Burkholderia cenocepacia BceJ2315_26980 – UPF0434 protein BceJ2315_26980

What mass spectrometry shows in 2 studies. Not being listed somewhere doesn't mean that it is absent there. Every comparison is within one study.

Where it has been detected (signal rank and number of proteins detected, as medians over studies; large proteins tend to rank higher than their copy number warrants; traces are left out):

  cultured cells: no. 1100 of 3200 (2 studies, 920 to 1300)

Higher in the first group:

  pglL deletion vs wild type — Burkholderia cenocepacia K56-2 whole cells grown in LB — 1.6x (n=5)
  OGC deletion vs wild type — Burkholderia cenocepacia K56-2 whole cells grown in LB — 1.8x (n=5)
  pglL and OGC double deletion vs wild type — Burkholderia cenocepacia K56-2 whole cells grown in LB — 1.6x (n=5)